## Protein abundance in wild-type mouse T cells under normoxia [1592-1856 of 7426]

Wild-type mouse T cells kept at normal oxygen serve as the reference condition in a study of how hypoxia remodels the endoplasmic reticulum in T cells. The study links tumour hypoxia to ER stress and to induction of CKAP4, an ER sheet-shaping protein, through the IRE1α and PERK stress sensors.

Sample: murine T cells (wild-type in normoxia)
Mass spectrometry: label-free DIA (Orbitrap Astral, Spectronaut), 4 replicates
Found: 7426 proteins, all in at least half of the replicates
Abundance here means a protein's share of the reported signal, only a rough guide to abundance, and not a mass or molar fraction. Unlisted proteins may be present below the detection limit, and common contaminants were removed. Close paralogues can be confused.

| rank | gene name | protein name | share (ppm) |
| --- | --- | --- | --- |
| 1592 | Pc | Pyruvate carboxylase, mitochondrial | 91 |
| 1593 | Trip13 | Pachytene checkpoint protein 2 homolog | 91 |
| 1594 | Atp5mg | ATP synthase F(0) complex subunit g, mitochondrial | 91 |
| 1595 | Tkfc | Triokinase/FMN cyclase | 91 |
| 1596 | Hm13 | Signal peptide peptidase | 91 |
| 1597 | Sf3a2 | Splicing factor 3A subunit 2 | 91 |
| 1598 | Vat1 | Synaptic vesicle membrane protein VAT-1 homolog | 91 |
| 1599 | Smarce1 | SWI/SNF-related matrix-associated actin-dependent regulator of chromatin subfamily E member 1 | 91 |
| 1600 | Vps26b | Vacuolar protein sorting-associated protein 26B | 91 |
| 1601 | Cpox | Oxygen-dependent coproporphyrinogen-III oxidase, mitochondrial | 91 |
| 1602 | Kpna4 | Importin subunit alpha-3 | 91 |
| 1603 | Vta1 | Vacuolar protein sorting-associated protein VTA1 homolog | 91 |
| 1604 | Wdr3 | WD repeat-containing protein 3 | 91 |
| 1605 | Mrps34 | Small ribosomal subunit protein mS34 | 91 |
| 1606 | Memo1 | Protein MEMO1 | 91 |
| 1607 | Ehd1 | EH domain-containing protein 1 | 91 |
| 1608 | Dync1i2 | Cytoplasmic dynein 1 intermediate chain 2 | 90 |
| 1609 | Utp4 | U3 small nucleolar RNA-associated protein 4 homolog | 90 |
| 1610 | Hmbs | Porphobilinogen deaminase | 90 |
| 1611 | Stt3b | Dolichyl-diphosphooligosaccharide--protein glycosyltransferase subunit STT3B | 90 |
| 1612 | Tbc1d15 | TBC1 domain family member 15 | 90 |
| 1613 | Macf1 | Microtubule-actin cross-linking factor 1, isoforms 1/2/3/4 | 90 |
| 1614 | Elp3 | Elongator complex protein 3 | 90 |
| 1615 | Jund | Transcription factor JunD | 90 |
| 1616 | Eml2 | Echinoderm microtubule-associated protein-like 2 | 90 |
| 1617 | Tnpo3 | Transportin-3 | 90 |
| 1618 | Rpl7l1 | Large ribosomal subunit protein uL30-like 1 | 90 |
| 1619 | Ndrg2 | Protein NDRG2 | 90 |
| 1620 | Nploc4 | Nuclear protein localization protein 4 homolog | 89 |
| 1621 | Sympk | Symplekin | 89 |
| 1622 | Elf1 | ETS-related transcription factor Elf-1 | 89 |
| 1623 | Glg1 | Golgi apparatus protein 1 | 89 |
| 1624 | Cul2 | Cullin-2 | 89 |
| 1625 | Rcn2 | Reticulocalbin-2 | 89 |
| 1626 | Cwc22 | Pre-mRNA-splicing factor CWC22 homolog | 89 |
| 1627 | Inpp5f | Phosphatidylinositide phosphatase SAC2 | 89 |
| 1628 | Apbb1ip | Amyloid beta A4 precursor protein-binding family B member 1-interacting protein | 89 |
| 1629 | Lrrc40 | Leucine-rich repeat-containing protein 40 | 89 |
| 1630 | Ctbp1 | C-terminal-binding protein 1 | 89 |
| 1631 | Lzic | Protein LZIC | 88 |
| 1632 | Dis3 | Exosome complex exonuclease RRP44 | 88 |
| 1633 | Nrdc | Nardilysin | 88 |
| 1634 | Nup133 | Nuclear pore complex protein Nup133 | 88 |
| 1635 | Gatd3 | Glutamine amidotransferase-like class 1 domain-containing protein 3, mitochondrial | 88 |
| 1636 | Crlf3 | Cytokine receptor-like factor 3 | 88 |
| 1637 | Sec23ip | SEC23-interacting protein | 88 |
| 1638 | Denr | Density-regulated protein | 88 |
| 1639 | Pitpna | Phosphatidylinositol transfer protein alpha isoform | 87 |
| 1640 | Xrcc5 | X-ray repair cross-complementing protein 5 | 87 |
| 1641 | Naxe | NAD(P)H-hydrate epimerase | 87 |
| 1642 | Ehd3 | EH domain-containing protein 3 | 87 |
| 1643 | Yy1 | Transcriptional repressor protein YY1 | 87 |
| 1644 | Git2 | ARF GTPase-activating protein GIT2 | 87 |
| 1645 | Nomo1 | BOS complex subunit NOMO1 | 87 |
| 1646 | Ufd1 | Ubiquitin recognition factor in ER-associated degradation protein 1 | 87 |
| 1647 | Plin3 | Perilipin-3 | 87 |
| 1648 | Pon2 | Serum paraoxonase/arylesterase 2 | 87 |
| 1649 | Ebp | 3-beta-hydroxysteroid-Delta(8),Delta(7)-isomerase | 86 |
| 1650 | Cbr1 | Carbonyl reductase [NADPH] 1 | 86 |
| 1651 | Echs1 | Enoyl-CoA hydratase, mitochondrial | 86 |
| 1652 | Sec23a | Protein transport protein Sec23A | 86 |
| 1653 | Ssr3 | Translocon-associated protein subunit gamma | 86 |
| 1654 | Nubp2 | Cytosolic Fe-S cluster assembly factor NUBP2 | 86 |
| 1655 | Pycr1 | Pyrroline-5-carboxylate reductase 1, mitochondrial | 86 |
| 1656 | Lxn | Latexin | 86 |
| 1657 | Zmpste24 | CAAX prenyl protease 1 homolog | 85 |
| 1658 | Rbm15 | RNA-binding protein 15 | 85 |
| 1659 | Ddx56 | Probable ATP-dependent RNA helicase DDX56 | 85 |
| 1660 | Mvp | Major vault protein | 85 |
| 1661 | Oxct1 | Succinyl-CoA:3-ketoacid coenzyme A transferase 1, mitochondrial | 85 |
| 1662 | Scfd1 | Sec1 family domain-containing protein 1 | 85 |
| 1663 | Fxr2 | RNA-binding protein FXR2 | 85 |
| 1664 | Sema4d | Semaphorin-4D | 85 |
| 1665 | Ostc | Oligosaccharyltransferase complex subunit OSTC | 84 |
| 1666 | Tpx2 | Targeting protein for Xklp2 | 84 |
| 1667 | Ndufa2 | NADH dehydrogenase [ubiquinone] 1 alpha subcomplex subunit 2 | 84 |
| 1668 | Cisd2 | CDGSH iron-sulfur domain-containing protein 2 | 84 |
| 1669 | Rnf126 | E3 ubiquitin-protein ligase RNF126 | 84 |
| 1670 | Pola1 | DNA polymerase alpha catalytic subunit | 84 |
| 1671 | Lypla2 | Acyl-protein thioesterase 2 | 84 |
| 1672 | Kpna6 | Importin subunit alpha-7 | 84 |
| 1673 | Dap | Death-associated protein 1 | 84 |
| 1674 | Nup43 | Nucleoporin Nup43 | 84 |
| 1675 | Inpp4b | Type II inositol 3,4-bisphosphate 4-phosphatase | 84 |
| 1676 | Picalm | Phosphatidylinositol-binding clathrin assembly protein | 84 |
| 1677 | Scd2 | Stearoyl-CoA desaturase 2 | 84 |
| 1678 | Q6PIU9 | Uncharacterized protein FLJ45252 homolog | 84 |
| 1679 | Asrgl1 | Isoaspartyl peptidase/L-asparaginase | 84 |
| 1680 | Copg2 | Coatomer subunit gamma-2 | 84 |
| 1681 | Nob1 | RNA-binding protein NOB1 | 84 |
| 1682 | Poldip3 | Polymerase delta-interacting protein 3 | 83 |
| 1683 | Exosc10 | Exosome complex component 10 | 83 |
| 1684 | Noc2l | Nucleolar complex protein 2 homolog | 83 |
| 1685 | Pacsin2 | Protein kinase C and casein kinase substrate in neurons protein 2 | 83 |
| 1686 | Pycr2 | Pyrroline-5-carboxylate reductase 2 | 83 |
| 1687 | Ahcyl2 | Putative adenosylhomocysteinase 3 | 83 |
| 1688 | Tradd | Tumor necrosis factor receptor type 1-associated DEATH domain protein | 83 |
| 1689 | Ptpn18 | Tyrosine-protein phosphatase non-receptor type 18 | 83 |
| 1690 | Stag2 | Cohesin subunit SA-2 | 83 |
| 1691 | Gorasp2 | Golgi reassembly-stacking protein 2 | 83 |
| 1692 | Plekha2 | Pleckstrin homology domain-containing family A member 2 | 83 |
| 1693 | Rwdd1 | RWD domain-containing protein 1 | 83 |
| 1694 | Nmi | N-myc-interactor | 82 |
| 1695 | Pcyt2 | Ethanolamine-phosphate cytidylyltransferase | 82 |
| 1696 | Timm9 | Mitochondrial import inner membrane translocase subunit Tim9 | 82 |
| 1697 | Isoc1 | Isochorismatase domain-containing protein 1 | 82 |
| 1698 | Rasgrp2 | RAS guanyl-releasing protein 2 | 82 |
| 1699 | Pnkp | Bifunctional polynucleotide phosphatase/kinase | 82 |
| 1700 | Bri3bp | BRI3-binding protein | 82 |
| 1701 | Tubg1 | Tubulin gamma-1 chain | 81 |
| 1702 | Lsm12 | Protein LSM12 | 81 |
| 1703 | Ssu72 | RNA polymerase II subunit A C-terminal domain phosphatase SSU72 | 81 |
| 1704 | Mtarc2 | Mitochondrial amidoxime reducing component 2 | 81 |
| 1705 | Slc25a12 | Electrogenic aspartate/glutamate antiporter SLC25A12, mitochondrial | 81 |
| 1706 | Aatf | Protein AATF | 81 |
| 1707 | Ptpn2 | Tyrosine-protein phosphatase non-receptor type 2 | 81 |
| 1708 | Ndufs5 | NADH dehydrogenase [ubiquinone] iron-sulfur protein 5 | 81 |
| 1709 | Mak16 | Protein MAK16 homolog | 81 |
| 1710 | Larp4b | La-related protein 4B | 81 |
| 1711 | Pwp1 | Periodic tryptophan protein 1 homolog | 81 |
| 1712 | Ccdc88b | Coiled-coil domain-containing protein 88B | 81 |
| 1713 | Smap | Small acidic protein | 81 |
| 1714 | Pura | Transcriptional activator protein Pur-alpha | 81 |
| 1715 | Rif1 | Telomere-associated protein RIF1 | 81 |
| 1716 | Nvl | Nuclear valosin-containing protein-like | 81 |
| 1717 | Znf706 | Zinc finger protein 706 | 81 |
| 1718 | Mapk14 | Mitogen-activated protein kinase 14 | 80 |
| 1719 | Prf1 | Perforin-1 | 80 |
| 1720 | Arrb2 | Beta-arrestin-2 | 80 |
| 1721 | Lancl1 | Glutathione S-transferase LANCL1 | 80 |
| 1722 | Ubash3a | Ubiquitin-associated and SH3 domain-containing protein A | 80 |
| 1723 | Babam1 | BRISC and BRCA1-A complex member 1 | 80 |
| 1724 | Prpsap1 | Phosphoribosyl pyrophosphate synthase-associated protein 1 | 80 |
| 1725 | Arhgap17 | Rho GTPase-activating protein 17 | 80 |
| 1726 | Krr1 | KRR1 small subunit processome component homolog | 80 |
| 1727 | Arglu1 | Arginine and glutamate-rich protein 1 | 80 |
| 1728 | Fis1 | Mitochondrial fission 1 protein | 80 |
| 1729 | Glyr1 | Cytokine-like nuclear factor N-PAC | 80 |
| 1730 | Unc119b | Protein unc-119 homolog B | 80 |
| 1731 | Iws1 | Protein IWS1 homolog | 80 |
| 1732 | Snx12 | Sorting nexin-12 | 79 |
| 1733 | Pak1ip1 | p21-activated protein kinase-interacting protein 1 | 79 |
| 1734 | Exosc1 | Exosome complex component CSL4 | 79 |
| 1735 | Hells | Lymphocyte-specific helicase | 79 |
| 1736 | Ccdc50 | Coiled-coil domain-containing protein 50 | 79 |
| 1737 | Bcat1 | Branched-chain-amino-acid aminotransferase, cytosolic | 79 |
| 1738 | Nras | GTPase NRas | 79 |
| 1739 | Ash2l | Set1/Ash2 histone methyltransferase complex subunit ASH2 | 79 |
| 1740 | Wapl | Wings apart-like protein homolog | 79 |
| 1741 | Cd5 | T-cell surface glycoprotein CD5 | 79 |
| 1742 | Rps19bp1 | Active regulator of SIRT1 | 79 |
| 1743 | Aifm1 | Apoptosis-inducing factor 1, mitochondrial | 78 |
| 1744 | Gnpda1 | Glucosamine-6-phosphate deaminase 1 | 78 |
| 1745 | Kbtbd11 | Kelch repeat and BTB domain-containing protein 11 | 78 |
| 1746 | Sec63 | Translocation protein SEC63 homolog | 78 |
| 1747 | Isg20 | Interferon-stimulated gene 20 kDa protein | 78 |
| 1748 | Chmp5 | Charged multivesicular body protein 5 | 78 |
| 1749 | Cd2 | T-cell surface antigen CD2 | 78 |
| 1750 | Gnai3 | Guanine nucleotide-binding protein G(i) subunit alpha-3 | 78 |
| 1751 | Sap30bp | SAP30-binding protein | 77 |
| 1752 | Spag7 | Sperm-associated antigen 7 | 77 |
| 1753 | Xpo5 | Exportin-5 | 77 |
| 1754 | Smarcb1 | SWI/SNF-related matrix-associated actin-dependent regulator of chromatin subfamily B member 1 | 77 |
| 1755 | Rpap3 | RNA polymerase II-associated protein 3 | 77 |
| 1756 | Cnot9 | CCR4-NOT transcription complex subunit 9 | 77 |
| 1757 | Nup85 | Nuclear pore complex protein Nup85 | 77 |
| 1758 | Kdm1a | Lysine-specific histone demethylase 1A | 77 |
| 1759 | Sar1b | Small COPII coat GTPase SAR1B | 77 |
| 1760 | Gstt2 | Glutathione S-transferase theta-2 | 77 |
| 1761 | Exosc7 | Exosome complex exonuclease RRP42 | 77 |
| 1762 | Gapvd1 | GTPase-activating protein and VPS9 domain-containing protein 1 | 77 |
| 1763 | Txn2 | Thioredoxin, mitochondrial | 77 |
| 1764 | Cdca8 | Borealin | 76 |
| 1765 | Csnk2a2 | Casein kinase II subunit alpha' | 76 |
| 1766 | Rps6ka1 | Ribosomal protein S6 kinase alpha-1 | 76 |
| 1767 | Naa25 | N-alpha-acetyltransferase 25, NatB auxiliary subunit | 76 |
| 1768 | Imp4 | U3 small nucleolar ribonucleoprotein protein IMP4 | 76 |
| 1769 | Osbpl8 | Oxysterol-binding protein-related protein 8 | 76 |
| 1770 | Sra1 | Steroid receptor RNA activator 1 | 76 |
| 1771 | Mat2b | Methionine adenosyltransferase 2 subunit beta | 76 |
| 1772 | Pck2 | Phosphoenolpyruvate carboxykinase [GTP], mitochondrial | 76 |
| 1773 | Gabpa | GA-binding protein alpha chain | 76 |
| 1774 | Cope | Coatomer subunit epsilon | 76 |
| 1775 | Ube3a | Ubiquitin-protein ligase E3A | 76 |
| 1776 | Slc25a11 | Mitochondrial 2-oxoglutarate/malate carrier protein | 76 |
| 1777 | Map1s | Microtubule-associated protein 1S | 76 |
| 1778 | Cggbp1 | CGG triplet repeat-binding protein 1 | 76 |
| 1779 | Zfand6 | AN1-type zinc finger protein 6 | 76 |
| 1780 | Noc4l | Nucleolar complex protein 4 homolog | 75 |
| 1781 | Nsdhl | Sterol-4-alpha-carboxylate 3-dehydrogenase, decarboxylating | 75 |
| 1782 | Plod2 | Procollagen-lysine,2-oxoglutarate 5-dioxygenase 2 | 75 |
| 1783 | Eif2b1 | Translation initiation factor eIF2B subunit alpha | 75 |
| 1784 | Atp6v1e1 | V-type proton ATPase subunit E 1 | 75 |
| 1785 | Nup54 | Nuclear pore complex protein Nup54 | 75 |
| 1786 | Prpf38b | Pre-mRNA-splicing factor 38B | 75 |
| 1787 | Kif2c | Kinesin-like protein KIF2C | 75 |
| 1788 | Stat6 | Signal transducer and transcription activator 6 | 75 |
| 1789 | Supt4h1a/Supt4h1b | Transcription elongation factor SPT4-A | 75 |
| 1790 | Mphosph10 | U3 small nucleolar ribonucleoprotein protein MPP10 | 75 |
| 1791 | Elp1 | Elongator complex protein 1 | 75 |
| 1792 | Xab2 | Pre-mRNA-splicing factor SYF1 | 75 |
| 1793 | Grwd1 | Glutamate-rich WD repeat-containing protein 1 | 75 |
| 1794 | Hirip3 | HIRA-interacting protein 3 | 75 |
| 1795 | Nup160 | Nuclear pore complex protein Nup160 | 75 |
| 1796 | Dnajc3 | DnaJ homolog subfamily C member 3 | 75 |
| 1797 | Ptrh2 | Peptidyl-tRNA hydrolase 2, mitochondrial | 75 |
| 1798 | Gale | UDP-glucose 4-epimerase | 75 |
| 1799 | Cetn2 | Centrin-2 | 75 |
| 1800 | Ap2s1 | AP-2 complex subunit sigma | 75 |
| 1801 | Baz1a | Bromodomain adjacent to zinc finger domain protein 1A | 74 |
| 1802 | Tomm20 | Mitochondrial import receptor subunit TOM20 homolog | 74 |
| 1803 | Igf2r | Cation-independent mannose-6-phosphate receptor | 74 |
| 1804 | Plch1 | 1-phosphatidylinositol 4,5-bisphosphate phosphodiesterase eta-1 | 74 |
| 1805 | Slc25a13 | Electrogenic aspartate/glutamate antiporter SLC25A13, mitochondrial | 74 |
| 1806 | Rbm28 | RNA-binding protein 28 | 74 |
| 1807 | Aak1 | AP2-associated protein kinase 1 | 74 |
| 1808 | Zcchc8 | Zinc finger CCHC domain-containing protein 8 | 74 |
| 1809 | Ddx20 | Probable ATP-dependent RNA helicase DDX20 | 74 |
| 1810 | P01851 | T-cell receptor beta-2 chain C region | 74 |
| 1811 | Purb | Transcriptional regulator protein Pur-beta | 74 |
| 1812 | Incenp | Inner centromere protein | 74 |
| 1813 | Idh2 | Isocitrate dehydrogenase [NADP], mitochondrial | 74 |
| 1814 | Rbm12 | RNA-binding protein 12 | 74 |
| 1815 | Acot9 | Acyl-coenzyme A thioesterase 9, mitochondrial | 74 |
| 1816 | Chmp2a | Charged multivesicular body protein 2a | 74 |
| 1817 | Otulin | Ubiquitin thioesterase otulin | 74 |
| 1818 | Lrrc8c | Volume-regulated anion channel subunit LRRC8C | 74 |
| 1819 | Gfm1 | Elongation factor G, mitochondrial | 74 |
| 1820 | Pin4 | Peptidyl-prolyl cis-trans isomerase NIMA-interacting 4 | 74 |
| 1821 | Exosc8 | Exosome complex component RRP43 | 73 |
| 1822 | Chlsn | Cholesin | 73 |
| 1823 | Pus1 | Pseudouridylate synthase 1 homolog | 73 |
| 1824 | Samm50 | Sorting and assembly machinery component 50 homolog | 73 |
| 1825 | Luc7l | Putative RNA-binding protein Luc7-like 1 | 73 |
| 1826 | Samsn1 | SAM domain-containing protein SAMSN-1 | 73 |
| 1827 | Acads | Short-chain specific acyl-CoA dehydrogenase, mitochondrial | 73 |
| 1828 | Tmem43 | Transmembrane protein 43 | 73 |
| 1829 | Exosc9 | Exosome complex component RRP45 | 73 |
| 1830 | Pgm3 | Phosphoacetylglucosamine mutase | 73 |
| 1831 | Dhcr7 | 7-dehydrocholesterol reductase | 73 |
| 1832 | Top1mt | DNA topoisomerase I, mitochondrial | 73 |
| 1833 | Tbl1x | F-box-like/WD repeat-containing protein TBL1X | 73 |
| 1834 | Emc1 | ER membrane protein complex subunit 1 | 73 |
| 1835 | Vps36 | Vacuolar protein-sorting-associated protein 36 | 73 |
| 1836 | Cbr3 | Carbonyl reductase [NADPH] 3 | 73 |
| 1837 | Gmppa | Mannose-1-phosphate guanylyltransferase regulatory subunit alpha | 73 |
| 1838 | Ppan | Suppressor of SWI4 1 homolog | 73 |
| 1839 | Appl1 | DCC-interacting protein 13-alpha | 73 |
| 1840 | Ppt1 | Palmitoyl-protein thioesterase 1 | 73 |
| 1841 | Utp14a | U3 small nucleolar RNA-associated protein 14 homolog A | 73 |
| 1842 | Ampd2 | AMP deaminase 2 | 73 |
| 1843 | Irf2bp2 | Interferon regulatory factor 2-binding protein 2 | 73 |
| 1844 | Helb | DNA helicase B | 72 |
| 1845 | Setd3 | Actin-histidine N-methyltransferase | 72 |
| 1846 | Nae1 | NEDD8-activating enzyme E1 regulatory subunit | 72 |
| 1847 | Zbtb8os | Protein archease | 72 |
| 1848 | Ppig | Peptidyl-prolyl cis-trans isomerase G | 72 |
| 1849 | Dcaf13 | DDB1- and CUL4-associated factor 13 | 72 |
| 1850 | Uba3 | NEDD8-activating enzyme E1 catalytic subunit | 72 |
| 1851 | Eri1 | 3'-5' exoribonuclease 1 | 72 |
| 1852 | Pum1 | Pumilio homolog 1 | 72 |
| 1853 | Ndufs3 | NADH dehydrogenase [ubiquinone] iron-sulfur protein 3, mitochondrial | 72 |
| 1854 | Ndufv1 | NADH dehydrogenase [ubiquinone] flavoprotein 1, mitochondrial | 72 |
| 1855 | Ipo11 | Importin-11 | 72 |
| 1856 | Pwp2 | Periodic tryptophan protein 2 homolog | 72 |